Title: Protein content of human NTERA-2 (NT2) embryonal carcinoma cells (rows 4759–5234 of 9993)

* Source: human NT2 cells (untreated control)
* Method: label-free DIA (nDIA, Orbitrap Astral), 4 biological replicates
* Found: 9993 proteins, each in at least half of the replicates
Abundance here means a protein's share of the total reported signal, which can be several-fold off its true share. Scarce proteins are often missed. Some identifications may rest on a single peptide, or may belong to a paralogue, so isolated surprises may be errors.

gene,name,abundance (ppm),detected_in
OTUD7B,OTU domain-containing protein 7B,18,4/4
NFKB1,Nuclear factor NF-kappa-B p105 subunit,18,4/4
NIPSNAP3A,Protein NipSnap homolog 3A,18,4/4
ZSCAN10,Zinc finger and SCAN domain-containing protein 10,18,4/4
ACAP2,"Arf-GAP with coiled-coil, ANK repeat and PH domain-containing protein 2",18,4/4
BCAT2,"Branched-chain-amino-acid aminotransferase, mitochondrial",18,4/4
SMARCD2,SWI/SNF-related matrix-associated actin-dependent regulator of chromatin subfamily D member 2,18,4/4
PPOX,Protoporphyrinogen oxidase,18,4/4
CDCA7L,Cell division cycle-associated 7-like protein,18,4/4
FAM83D,Protein FAM83D,18,4/4
HMCES,Abasic site processing protein HMCES,18,4/4
ENPP1,Ectonucleotide pyrophosphatase/phosphodiesterase family member 1,18,4/4
PHKB,Phosphorylase b kinase regulatory subunit beta,18,4/4
PRPF39,Pre-mRNA-processing factor 39,18,4/4
KLHL7,Kelch-like protein 7,18,4/4
MLLT11,Protein AF1q,18,4/4
CDC7,Cell division cycle 7-related protein kinase,18,4/4
HIBCH,"3-hydroxyisobutyryl-CoA hydrolase, mitochondrial",18,4/4
EOGT,EGF domain-specific O-linked N-acetylglucosamine transferase,18,4/4
NAA16,"N-alpha-acetyltransferase 16, NatA auxiliary subunit",18,4/4
TERF2,Telomeric repeat-binding factor 2,18,4/4
INTS8,Integrator complex subunit 8,18,4/4
PHKG2,"Phosphorylase b kinase gamma catalytic chain, liver/testis isoform",18,4/4
KIF20B,Kinesin-like protein KIF20B,18,4/4
KDM2B,Lysine-specific demethylase 2B,18,4/4
ALMS1,Centrosome-associated protein ALMS1,18,4/4
MMS22L,Protein MMS22-like,18,4/4
PHYKPL,5-phosphohydroxy-L-lysine phospho-lyase,18,4/4
COMMD7,COMM domain-containing protein 7,18,4/4
SCO2,"Protein SCO2 homolog, mitochondrial",18,4/4
GXYLT1,Glucoside xylosyltransferase 1,18,4/4
MRPL55,Large ribosomal subunit protein mL55,18,4/4
INO80,Chromatin-remodeling ATPase INO80,18,4/4
RRP36,Ribosomal RNA processing protein 36 homolog,18,4/4
PACS1,Phosphofurin acidic cluster sorting protein 1,18,4/4
HRAS,GTPase HRas,18,4/4
HTRA1,Serine protease HTRA1,18,4/4
EHBP1,EH domain-binding protein 1,18,4/4
MAD2L2,Mitotic spindle assembly checkpoint protein MAD2B,18,4/4
LLGL2,LLGL scribble cell polarity complex component 2,18,4/4
EBP,"3-beta-hydroxysteroid-Delta(8),Delta(7)-isomerase",18,4/4
FAM177A1,Protein FAM177A1,18,4/4
MAPK9,Mitogen-activated protein kinase 9,18,4/4
SMAD1,Mothers against decapentaplegic homolog 1,18,4/4
PCDH1,Protocadherin-1,18,4/4
ATRAID,All-trans retinoic acid-induced differentiation factor,18,4/4
STON1,Stonin-1,18,4/4
GPATCH8,G patch domain-containing protein 8,18,4/4
MYO5A,Unconventional myosin-Va,18,4/4
AKAP8L,A-kinase anchor protein 8-like,18,4/4
HSF1,Heat shock factor protein 1,18,4/4
LPCAT2,Lysophosphatidylcholine acyltransferase 2,18,4/4
SLC25A15,Mitochondrial ornithine transporter 1,18,4/4
PLA2G15,Lysosomal phospholipase A and acyltransferase,18,4/4
COL12A1,Collagen alpha-1(XII) chain,18,4/4
MTMR12,Myotubularin-related protein 12,18,4/4
UQCC6,Ubiquinol-cytochrome c reductase complex assembly factor 6,18,4/4
CENPB,Major centromere autoantigen B,18,4/4
NSUN4,5-cytosine rRNA methyltransferase NSUN4,18,4/4
SMAD2,Mothers against decapentaplegic homolog 2,18,4/4
RABEP1,Rab GTPase-binding effector protein 1,18,4/4
ITPR3,"Inositol 1,4,5-trisphosphate-gated calcium channel ITPR3",18,4/4
DPP7,Dipeptidyl peptidase 2,18,4/4
STXBP6,Syntaxin-binding protein 6,18,4/4
MED13L,Mediator of RNA polymerase II transcription subunit 13-like,18,4/4
HPS6,BLOC-2 complex member HPS6,18,4/4
E2F4,Transcription factor E2F4,18,4/4
PRDM2,PR domain zinc finger protein 2,18,4/4
LPIN1,Phosphatidate phosphatase LPIN1,18,4/4
RELA,Transcription factor p65,18,4/4
MAN1B1,"Endoplasmic reticulum mannosyl-oligosaccharide 1,2-alpha-mannosidase",18,4/4
DCTN6,Dynactin subunit 6,18,4/4
ERBIN,Erbin,18,4/4
CASP8,Caspase-8,18,4/4
CHSY1,Chondroitin sulfate synthase 1,18,4/4
KIF1A,Kinesin-like protein KIF1A,18,4/4
FAM114A2,Protein FAM114A2,18,4/4
DENND4A,C-myc promoter-binding protein,18,4/4
TXNRD2,"Thioredoxin reductase 2, mitochondrial",18,4/4
FAM76B,Protein FAM76B,18,4/4
FAM168B,Myelin-associated neurite-outgrowth inhibitor,18,4/4
NR2C2,Nuclear receptor subfamily 2 group C member 2,18,4/4
INTS6,Integrator complex subunit 6,18,4/4
TIMM29,Mitochondrial import inner membrane translocase subunit Tim29,18,4/4
ATR,Serine/threonine-protein kinase ATR,18,4/4
ZNF384,Zinc finger protein 384,18,4/4
UBR2,E3 ubiquitin-protein ligase UBR2,18,4/4
GTF2H4,General transcription factor IIH subunit 4,18,4/4
SPG7,Mitochondrial inner membrane m-AAA protease component paraplegin,18,4/4
EAF1,ELL-associated factor 1,18,4/4
LRSAM1,E3 ubiquitin-protein ligase LRSAM1,18,4/4
MKLN1,Muskelin,18,4/4
UBE2A,Ubiquitin-conjugating enzyme E2 A,18,4/4
DDX59,Probable ATP-dependent RNA helicase DDX59,18,4/4
TESC,Calcineurin B homologous protein 3,18,4/4
CECR2,Chromatin remodeling regulator CECR2,18,4/4
TSPAN3,Tetraspanin-3,18,4/4
XPNPEP3,Xaa-Pro aminopeptidase 3,18,4/4
FMR1,Fragile X messenger ribonucleoprotein 1,18,4/4
TENT4B,Terminal nucleotidyltransferase 4B,18,4/4
LRRN1,Leucine-rich repeat neuronal protein 1,18,4/4
RDH10,Retinol dehydrogenase 10,18,4/4
ERI1,3'-5' exoribonuclease 1,18,4/4
TSEN15,tRNA-splicing endonuclease subunit Sen15,18,4/4
TAOK3,Serine/threonine-protein kinase TAO3,18,4/4
TMEM35A,Novel acetylcholine receptor chaperone,18,4/4
SLC25A36,Solute carrier family 25 member 36,18,4/4
ZFP36L1,mRNA decay activator protein ZFP36L1,18,4/4
SARM1,NAD(+) hydrolase SARM1,18,4/4
ZNG1A,Zinc-regulated GTPase metalloprotein activator 1A,18,4/4
ERBB4,Receptor tyrosine-protein kinase erbB-4,18,4/4
CENPX,Centromere protein X,18,4/4
C3orf38,Uncharacterized protein C3orf38,18,4/4
SMCR8,Guanine nucleotide exchange protein SMCR8,18,4/4
IQGAP3,Ras GTPase-activating-like protein IQGAP3,18,4/4
MAGI1,"Membrane-associated guanylate kinase, WW and PDZ domain-containing protein 1",18,4/4
MTMR14,"Phosphatidylinositol-3,5-bisphosphate 3-phosphatase MTMR14",18,4/4
TOM1L1,TOM1-like protein 1,18,4/4
EEF1AKMT2,EEF1A lysine methyltransferase 2,18,4/4
NEPRO,Nucleolus and neural progenitor protein,18,4/4
RPP40,Ribonuclease P protein subunit p40,18,4/4
KTI12,Protein KTI12 homolog,18,4/4
SNX4,Sorting nexin-4,18,4/4
CD46,Membrane cofactor protein,18,4/4
FAM91A1,Protein FAM91A1,18,4/4
NGLY1,Peptide-N(4)-(N-acetyl-beta-glucosaminyl)asparagine amidase,18,4/4
TMED8,Protein TMED8,18,4/4
MEST,Mesoderm-specific transcript homolog protein,18,4/4
NEDD1,Protein NEDD1,18,4/4
SLC25A44,Solute carrier family 25 member 44,18,4/4
ATAD2,ATPase family AAA domain-containing protein 2,18,4/4
SSH3,Protein phosphatase Slingshot homolog 3,17,4/4
SLBP,Histone RNA hairpin-binding protein,17,4/4
HEATR6,HEAT repeat-containing protein 6,17,4/4
XRCC4,DNA repair protein XRCC4,17,4/4
ABCD2,ATP-binding cassette sub-family D member 2,17,4/4
POTEKP,Putative beta-actin-like protein 3,17,4/4
EP300,Histone acetyltransferase p300,17,4/4
RAB22A,Ras-related protein Rab-22A,17,4/4
CDH2,Cadherin-2,17,4/4
TBC1D17,TBC1 domain family member 17,17,4/4
EMSY,BRCA2-interacting transcriptional repressor EMSY,17,4/4
ELP6,Elongator complex protein 6,17,4/4
KIF13A,Kinesin-like protein KIF13A,17,4/4
AMFR,E3 ubiquitin-protein ligase AMFR,17,4/4
SNUPN,Snurportin-1,17,4/4
TUBGCP4,Gamma-tubulin complex component 4,17,4/4
RNASEH2C,Ribonuclease H2 subunit C,17,4/4
RNF25,E3 ubiquitin-protein ligase RNF25,17,4/4
TAF2,Transcription initiation factor TFIID subunit 2,17,4/4
NFRKB,Nuclear factor related to kappa-B-binding protein,17,4/4
PNISR,Arginine/serine-rich protein PNISR,17,4/4
IREB2,Iron-responsive element-binding protein 2,17,4/4
JMJD1C,Probable JmjC domain-containing histone demethylation protein 2C,17,4/4
SEC14L1,SEC14-like protein 1,17,4/4
TRAPPC8,Trafficking protein particle complex subunit 8,17,4/4
MXRA8,Matrix remodeling-associated protein 8,17,4/4
DUS1L,tRNA-dihydrouridine(16/17) synthase [NAD(P)(+)]-like,17,4/4
MTARC1,Mitochondrial amidoxime-reducing component 1,17,4/4
C1D,Nuclear nucleic acid-binding protein C1D,17,4/4
MICALL1,MICAL-like protein 1,17,4/4
JAML,Junctional adhesion molecule-like,17,4/4
PHF14,PHD finger protein 14,17,4/4
TARBP1,tRNA (guanosine(18)-2'-O)-methyltransferase TARBP1,17,4/4
HMG20B,SWI/SNF-related matrix-associated actin-dependent regulator of chromatin subfamily E member 1-related,17,4/4
HOOK3,Protein Hook homolog 3,17,4/4
IFI30,Gamma-interferon-inducible lysosomal thiol reductase,17,4/4
GULP1,PTB domain-containing engulfment adapter protein 1,17,4/4
TRMT2A,tRNA (uracil-5-)-methyltransferase homolog A,17,4/4
SLC25A20,Mitochondrial carnitine/acylcarnitine carrier protein,17,4/4
PIANP,PILR alpha-associated neural protein,17,4/4
PLBD1,Phospholipase B-like 1,17,4/4
CCNH,Cyclin-H,17,4/4
DAP,Death-associated protein 1,17,4/4
ZNF106,Zinc finger protein 106,17,4/4
ARG2,"Arginase-2, mitochondrial",17,4/4
TIMM10,Mitochondrial import inner membrane translocase subunit Tim10,17,4/4
ZNF462,Zinc finger protein 462,17,4/4
YPEL5,Protein yippee-like 5,17,4/4
CD200,OX-2 membrane glycoprotein,17,4/4
ABHD11,sn-1-specific diacylglycerol lipase ABHD11,17,4/4
COX6B1,Cytochrome c oxidase subunit 6B1,17,4/4
UBP1,Upstream-binding protein 1,17,4/4
UACA,Uveal autoantigen with coiled-coil domains and ankyrin repeats,17,4/4
TMEM69,Transmembrane protein 69,17,4/4
ARHGEF6,Rho guanine nucleotide exchange factor 6,17,4/4
RPS6KB2,Ribosomal protein S6 kinase beta-2,17,4/4
CEP78,Centrosomal protein of 78 kDa,17,4/4
CEP44,Centrosomal protein of 44 kDa,17,4/4
BAG4,BAG family molecular chaperone regulator 4,17,4/4
CDK5RAP1,Mitochondrial tRNA methylthiotransferase CDK5RAP1,17,4/4
ZCCHC17,Zinc finger CCHC domain-containing protein 17,17,4/4
SOS1,Son of sevenless homolog 1,17,4/4
ADPRM,Manganese-dependent ADP-ribose/CDP-alcohol diphosphatase,17,4/4
ZNF813,Zinc finger protein 813,17,4/4
EXD2,Exonuclease 3'-5' domain-containing protein 2,17,4/4
RASAL2,Ras GTPase-activating protein nGAP,17,4/4
PRPF40B,Pre-mRNA-processing factor 40 homolog B,17,4/4
STAT2,Signal transducer and activator of transcription 2,17,4/4
VPS39,Vam6/Vps39-like protein,17,4/4
TRAPPC11,Trafficking protein particle complex subunit 11,17,4/4
SFT2D3,Vesicle transport protein SFT2C,17,4/4
KLHL11,Kelch-like protein 11,17,4/4
NOTCH4,Neurogenic locus notch homolog protein 4,17,4/4
MED4,Mediator of RNA polymerase II transcription subunit 4,17,4/4
PARS2,"Probable proline--tRNA ligase, mitochondrial",17,4/4
APAF1,Apoptotic protease-activating factor 1,17,4/4
RAB27A,Ras-related protein Rab-27A,17,4/4
THG1L,Probable tRNA(His) guanylyltransferase,17,4/4
RBM45,RNA-binding protein 45,17,4/4
LOXL2,Lysyl oxidase homolog 2,17,4/4
BRIP1,Fanconi anemia group J protein,17,4/4
KIRREL1,Kin of IRRE-like protein 1,17,4/4
SMARCAL1,SWI/SNF-related matrix-associated actin-dependent regulator of chromatin subfamily A-like protein 1,17,4/4
C1GALT1C1,C1GALT1-specific chaperone 1,17,4/4
GOLGA3,Golgin subfamily A member 3,17,4/4
PLEKHF2,Pleckstrin homology domain-containing family F member 2,17,4/4
PITPNM1,Membrane-associated phosphatidylinositol transfer protein 1,17,4/4
AGTPBP1,Cytosolic carboxypeptidase 1,17,4/4
LETMD1,LETM1 domain-containing protein 1,17,4/4
ARID1B,AT-rich interactive domain-containing protein 1B,17,4/4
NOCT,Nocturnin,17,4/4
FDX1,"Adrenodoxin, mitochondrial",17,4/4
KDM4A,Lysine-specific demethylase 4A,17,4/4
CXXC5,CXXC-type zinc finger protein 5,17,4/4
CCDC71L,Coiled-coil domain-containing protein 71L,17,4/4
MCAT,"Malonyl-CoA-acyl carrier protein transacylase, mitochondrial",17,4/4
ZNF521,Zinc finger protein 521,17,4/4
FGFR1OP2,FGFR1 oncogene partner 2,17,4/4
SLC30A5,Proton-coupled zinc antiporter SLC30A5,17,4/4
PTPMT1,Phosphatidylglycerophosphatase and protein-tyrosine phosphatase 1,17,4/4
ANK2,Ankyrin-2,17,4/4
TIMMDC1,"Complex I assembly factor TIMMDC1, mitochondrial",17,4/4
COX11,"Cytochrome c oxidase assembly protein COX11, mitochondrial",17,4/4
ABHD16A,Phosphatidylserine lipase ABHD16A,17,4/4
SHKBP1,SH3KBP1-binding protein 1,17,4/4
DNAJC16,DnaJ homolog subfamily C member 16,17,4/4
TUT7,Terminal uridylyltransferase 7,17,4/4
ZHX2,Zinc fingers and homeoboxes protein 2,17,4/4
LAMTOR2,Ragulator complex protein LAMTOR2,17,4/4
PLPP3,Phospholipid phosphatase 3,17,4/4
FAIM,Fas apoptotic inhibitory molecule 1,17,4/4
BSDC1,BSD domain-containing protein 1,17,4/4
SLC35F6,Solute carrier family 35 member F6,17,4/4
ETV6,Transcription factor ETV6,17,4/4
MTERF3,"Transcription termination factor 3, mitochondrial",17,4/4
UBR1,E3 ubiquitin-protein ligase UBR1,17,4/4
MCRS1,Microspherule protein 1,17,4/4
ATG12,Ubiquitin-like protein ATG12,17,4/4
NHSL3,NHS-like protein 3,17,4/4
SEMA4C,Semaphorin-4C,17,4/4
PLEKHA1,Pleckstrin homology domain-containing family A member 1,17,4/4
ALG11,"GDP-Man:Man(3)GlcNAc(2)-PP-Dol alpha-1,2-mannosyltransferase",17,4/4
TRMT11,tRNA (guanine(10)-N(2))-methyltransferase TRMT11,17,4/4
SPG21,Maspardin,17,4/4
NKAP,NF-kappa-B-activating protein,17,4/4
EPB41L1,Band 4.1-like protein 1,17,4/4
CDCA3,Cell division cycle-associated protein 3,17,4/4
RAB12,Ras-related protein Rab-12,17,4/4
EIF2AK4,eIF-2-alpha kinase GCN2,17,4/4
AGO3,Protein argonaute-3,17,4/4
EPHA1,Ephrin type-A receptor 1,17,4/4
ABCB4,Phosphatidylcholine translocator ABCB4,17,3/4
MAP1LC3A,Microtubule-associated protein 1 light chain 3 alpha,17,4/4
ANKRD40,Ankyrin repeat domain-containing protein 40,17,4/4
RPAP2,Putative RNA polymerase II subunit B1 CTD phosphatase RPAP2,17,4/4
STK38L,Serine/threonine-protein kinase 38-like,17,4/4
ABCB10,"ATP-binding cassette sub-family B member 10, mitochondrial",17,4/4
NDUFA7,NADH dehydrogenase [ubiquinone] 1 alpha subcomplex subunit 7,17,4/4
COA4,"Cytochrome c oxidase assembly factor 4 homolog, mitochondrial",16,4/4
SLC39A6,Zinc transporter ZIP6,16,4/4
CAB39L,Calcium-binding protein 39-like,16,4/4
AKTIP,AKT-interacting protein,16,4/4
MCEE,"Methylmalonyl-CoA epimerase, mitochondrial",16,4/4
RXRA,Retinoic acid receptor RXR-alpha,16,4/4
CGNL1,Cingulin-like protein 1,16,4/4
TOLLIP,Toll-interacting protein,16,4/4
SLC25A23,Mitochondrial adenyl nucleotide antiporter SLC25A23,16,4/4
FTL,Ferritin light chain,16,4/4
NSD3,Histone-lysine N-methyltransferase NSD3,16,4/4
CANT1,Soluble calcium-activated nucleotidase 1,16,4/4
DYRK1A,Dual specificity tyrosine-phosphorylation-regulated kinase 1A,16,4/4
FAM20B,Glycosaminoglycan xylosylkinase,16,4/4
SIRT3,"NAD-dependent protein deacetylase sirtuin-3, mitochondrial",16,4/4
CRADD,Death domain-containing protein CRADD,16,4/4
BRD7,Bromodomain-containing protein 7,16,4/4
RBKS,Ribokinase,16,4/4
GALK2,N-acetylgalactosamine kinase,16,4/4
CDCP1,CUB domain-containing protein 1,16,4/4
OXNAD1,Oxidoreductase NAD-binding domain-containing protein 1,16,4/4
LAMA5,Laminin subunit alpha-5,16,4/4
APH1A,Gamma-secretase subunit APH-1A,16,4/4
DOCK5,Dedicator of cytokinesis protein 5,16,4/4
CDH13,Cadherin-13,16,4/4
DNAJC21,DnaJ homolog subfamily C member 21,16,4/4
TGIF1,Homeobox protein TGIF1,16,4/4
SNTB1,Beta-1-syntrophin,16,4/4
UBE2E1,Ubiquitin-conjugating enzyme E2 E1,16,4/4
DPH1,2-(3-amino-3-carboxypropyl)histidine synthase subunit 1,16,4/4
COQ6,"Ubiquinone biosynthesis monooxygenase COQ6, mitochondrial",16,4/4
BRAP,BRCA1-associated protein,16,4/4
TIMM22,Mitochondrial import inner membrane translocase subunit Tim22,16,4/4
GNG7,Guanine nucleotide-binding protein G(I)/G(S)/G(O) subunit gamma-7,16,4/4
SMG7,Nonsense-mediated mRNA decay factor SMG7,16,4/4
TDRP,Testis development-related protein,16,4/4
PRKAA2,5'-AMP-activated protein kinase catalytic subunit alpha-2,16,4/4
LRRC20,Leucine-rich repeat-containing protein 20,16,4/4
NAT14,Probable N-acetyltransferase 14,16,4/4
TRIM26,Tripartite motif-containing protein 26,16,4/4
RNGTT,mRNA-capping enzyme,16,4/4
GDAP2,Ganglioside-induced differentiation-associated protein 2,16,4/4
ECHDC1,Ethylmalonyl-CoA decarboxylase,16,4/4
UBE2J1,Ubiquitin-conjugating enzyme E2 J1,16,4/4
POP5,Ribonuclease P/MRP protein subunit POP5,16,4/4
SH3BGRL2,SH3 domain-binding glutamic acid-rich-like protein 2,16,4/4
SPDL1,Protein Spindly,16,4/4
RUSF1,RUS family member 1,16,4/4
IFIT5,Interferon-induced protein with tetratricopeptide repeats 5,16,4/4
TBCK,TBC domain-containing protein kinase-like protein,16,4/4
MAPK8,Mitogen-activated protein kinase 8,16,4/4
MOSPD2,Motile sperm domain-containing protein 2,16,4/4
USP34,Ubiquitin carboxyl-terminal hydrolase 34,16,4/4
ECE1,Endothelin-converting enzyme 1,16,4/4
PDPK2P,Putative 3-phosphoinositide-dependent protein kinase 2,16,4/4
TNFAIP2,Tumor necrosis factor alpha-induced protein 2,16,4/4
PIGG,"GPI ethanolamine phosphate transferase 2, catalytic subunit",16,4/4
DSCC1,Sister chromatid cohesion protein DCC1,16,4/4
C14orf119,Uncharacterized protein C14orf119,16,4/4
CCDC117,Coiled-coil domain-containing protein 117,16,4/4
NT5C3A,Cytosolic 5'-nucleotidase 3A,16,4/4
ZNF185,Zinc finger protein 185,16,4/4
DDX12P,Putative ATP-dependent DNA helicase DDX12,16,4/4
MYO1D,Unconventional myosin-Id,16,4/4
RNF138,E3 ubiquitin-protein ligase RNF138,16,4/4
MASTL,Serine/threonine-protein kinase greatwall,16,4/4
RERE,Arginine-glutamic acid dipeptide repeats protein,16,4/4
USP32,Ubiquitin carboxyl-terminal hydrolase 32,16,4/4
KCTD15,BTB/POZ domain-containing protein KCTD15,16,4/4
ANKRD1,Ankyrin repeat domain-containing protein 1,16,3/4
SPINDOC,Spindlin interactor and repressor of chromatin-binding protein,16,4/4
HAUS8,HAUS augmin-like complex subunit 8,16,4/4
NKTR,NK-tumor recognition protein,16,4/4
SRFBP1,Serum response factor-binding protein 1,16,4/4
LRRC4B,Leucine-rich repeat-containing protein 4B,16,4/4
STX17,Syntaxin-17,16,4/4
CHMP6,Charged multivesicular body protein 6,16,4/4
TRIO,Triple functional domain protein,16,4/4
NDN,Necdin,16,4/4
MSANTD2,Myb/SANT-like DNA-binding domain-containing protein 2,16,4/4
HEATR5B,HEAT repeat-containing protein 5B,16,4/4
TTC38,Tetratricopeptide repeat protein 38,16,4/4
ELAC1,Zinc phosphodiesterase ELAC protein 1,16,4/4
CTIF,CBP80/20-dependent translation initiation factor,16,4/4
FBXO2,F-box only protein 2,16,4/4
FUCA2,Plasma alpha-L-fucosidase,16,4/4
ATXN3,Ataxin-3,16,4/4
FLYWCH1,FLYWCH-type zinc finger-containing protein 1,16,4/4
COG1,Conserved oligomeric Golgi complex subunit 1,16,4/4
CHCHD6,MICOS complex subunit MIC25,16,4/4
NOTCH2,Neurogenic locus notch homolog protein 2,16,4/4
OSBPL1A,Oxysterol-binding protein-related protein 1,16,4/4
SOX2,Transcription factor SOX-2,16,4/4
SLC25A29,Mitochondrial basic amino acids transporter,16,4/4
CSPG4,Chondroitin sulfate proteoglycan 4,16,4/4
SUMF1,Formylglycine-generating enzyme,16,4/4
RBIS,Ribosomal biogenesis factor,16,4/4
COQ8A,"Atypical kinase COQ8A, mitochondrial",16,4/4
TAF4,Transcription initiation factor TFIID subunit 4,16,4/4
SMAD4,Mothers against decapentaplegic homolog 4,16,4/4
GNPAT,Dihydroxyacetone phosphate acyltransferase,16,4/4
SPATS2,Spermatogenesis-associated serine-rich protein 2,16,4/4
RPP25,Ribonuclease P protein subunit p25,16,4/4
ATG13,Autophagy-related protein 13,16,4/4
DHX35,Probable ATP-dependent RNA helicase DHX35,16,4/4
TAF6L,TAF6-like RNA polymerase II p300/CBP-associated factor-associated factor 65 kDa subunit 6L,16,4/4
PAIP2,Polyadenylate-binding protein-interacting protein 2,16,4/4
CETN1,Centrin-1,16,4/4
APOBEC3F,DNA dC->dU-editing enzyme APOBEC-3F,16,4/4
FECH,"Ferrochelatase, mitochondrial",16,4/4
MRPS12,Small ribosomal subunit protein uS12m,16,4/4
GRB10,Growth factor receptor-bound protein 10,16,4/4
SURF2,Surfeit locus protein 2,16,4/4
PROSER2,Proline and serine-rich protein 2,16,4/4
GOLPH3,Golgi phosphoprotein 3,16,4/4
KMT2D,Histone-lysine N-methyltransferase 2D,16,4/4
WDR89,WD repeat-containing protein 89,16,4/4
PYGO2,Pygopus homolog 2,16,4/4
TAF9B,Transcription initiation factor TFIID subunit 9B,16,4/4
WDCP,WD repeat and coiled-coil-containing protein,16,4/4
NPEPL1,Probable aminopeptidase NPEPL1,16,4/4
CDS2,Phosphatidate cytidylyltransferase 2,16,4/4
CETN2,Centrin-2,16,4/4
PIGU,GPI-anchor transamidase component PIGU,16,4/4
CHMP2A,Charged multivesicular body protein 2a,16,4/4
ACADS,"Short-chain specific acyl-CoA dehydrogenase, mitochondrial",16,4/4
DNM1,Dynamin-1,16,4/4
LONP2,"Lon protease homolog 2, peroxisomal",16,4/4
LRRC41,Leucine-rich repeat-containing protein 41,16,4/4
EFR3A,Protein EFR3 homolog A,16,4/4
PHLDA3,Pleckstrin homology-like domain family A member 3,16,4/4
STX18,Syntaxin-18,16,4/4
PLEKHF1,Pleckstrin homology domain-containing family F member 1,16,4/4
IGF1R,Insulin-like growth factor 1 receptor,16,4/4
PDZD8,PDZ domain-containing protein 8,16,4/4
SULT1A1,Sulfotransferase 1A1,16,4/4
KLRG2,Killer cell lectin-like receptor subfamily G member 2,16,4/4
INPP5B,"Type II inositol 1,4,5-trisphosphate 5-phosphatase",16,4/4
TAPBP,Tapasin,16,4/4
WIPI2,WD repeat domain phosphoinositide-interacting protein 2,16,4/4
MRS2,"Magnesium transporter MRS2 homolog, mitochondrial",16,4/4
ZNF668,Zinc finger protein 668,16,4/4
PKP4,Plakophilin-4,16,4/4
TCF25,Ribosome quality control complex subunit TCF25,16,4/4
AHDC1,Transcription factor Gibbin,16,4/4
NAA30,N-alpha-acetyltransferase 30,16,4/4
DOCK9,Dedicator of cytokinesis protein 9,16,4/4
FPGS,"Folylpolyglutamate synthase, mitochondrial",16,4/4
ADAT3,Probable inactive tRNA-specific adenosine deaminase-like protein 3,16,4/4
CNOT4,CCR4-NOT transcription complex subunit 4,16,4/4
RBM47,RNA-binding protein 47,16,4/4
IKBKG,NF-kappa-B essential modulator,16,4/4
MRM1,"rRNA methyltransferase 1, mitochondrial",16,4/4
ZZEF1,Zinc finger ZZ-type and EF-hand domain-containing protein 1,16,4/4
SFRP1,Secreted frizzled-related protein 1,16,4/4
GLIPR2,Golgi-associated plant pathogenesis-related protein 1,16,4/4
CHST14,Carbohydrate sulfotransferase 14,16,4/4
TAX1BP1,Tax1-binding protein 1,16,4/4
SCYL3,Protein-associating with the carboxyl-terminal domain of ezrin,16,4/4
DTL,Denticleless protein homolog,15,4/4
TCF12,Transcription factor 12,15,4/4
CACNA2D1,Voltage-dependent calcium channel subunit alpha-2/delta-1,15,4/4
SFRP2,Secreted frizzled-related protein 2,15,4/4
TMED3,Transmembrane emp24 domain-containing protein 3,15,4/4
CAMK1,Calcium/calmodulin-dependent protein kinase type 1,15,4/4
GK,Glycerol kinase,15,4/4
VEZF1,Vascular endothelial zinc finger 1,15,4/4
SLC27A3,Long-chain fatty acid transport protein 3,15,4/4
NRBF2,Nuclear receptor-binding factor 2,15,4/4
CCDC88A,Girdin,15,4/4
ACSS2,"Acetyl-coenzyme A synthetase, cytoplasmic",15,4/4
GGA1,ADP-ribosylation factor-binding protein GGA1,15,4/4
NDUFA3,NADH dehydrogenase [ubiquinone] 1 alpha subcomplex subunit 3,15,4/4
WDR13,WD repeat-containing protein 13,15,4/4
CPLX2,Complexin-2,15,4/4
DDX11,ATP-dependent DNA helicase DDX11,15,4/4
RLF,Zinc finger protein Rlf,15,4/4
CEP290,Centrosomal protein of 290 kDa,15,4/4
VWA5A,von Willebrand factor A domain-containing protein 5A,15,4/4
CEP85,Centrosomal protein of 85 kDa,15,4/4
ZDHHC13,Palmitoyltransferase ZDHHC13,15,4/4
STK4,Serine/threonine-protein kinase 4,15,4/4
MDK,Midkine,15,4/4
PTTG1,Securin,15,4/4
ZNF318,Zinc finger protein 318,15,4/4
GTF2H3,General transcription factor IIH subunit 3,15,4/4
CNOT6,CCR4-NOT transcription complex subunit 6,15,4/4
MYH7,Myosin-7,15,4/4
KDM3A,Lysine-specific demethylase 3A,15,4/4
RNF187,E3 ubiquitin-protein ligase RNF187,15,4/4
ATPAF2,ATP synthase mitochondrial F1 complex assembly factor 2,15,4/4
MSRB3,Methionine-R-sulfoxide reductase B3,15,3/4
PEX3,Peroxisomal biogenesis factor 3,15,4/4
RINT1,RAD50-interacting protein 1,15,4/4
MTCL2,Microtubule cross-linking factor 2,15,4/4
ACTR8,Actin-related protein 8,15,4/4
VANGL2,Vang-like protein 2,15,4/4
INPP4A,Inositol polyphosphate-4-phosphatase type I A,15,4/4
SMAP2,Stromal membrane-associated protein 2,15,4/4
CYBC1,Cytochrome b-245 chaperone 1,15,4/4
RAB27B,Ras-related protein Rab-27B,15,4/4
SLC7A3,Cationic amino acid transporter 3,15,4/4
IBA57,"Iron-sulfur cluster assembly factor IBA57, mitochondrial",15,4/4
ACTR5,Actin-related protein 5,15,4/4
PPP1R11,E3 ubiquitin-protein ligase PPP1R11,15,4/4
PSRC1,Proline/serine-rich coiled-coil protein 1,15,4/4
NRCAM,Neuronal cell adhesion molecule,15,4/4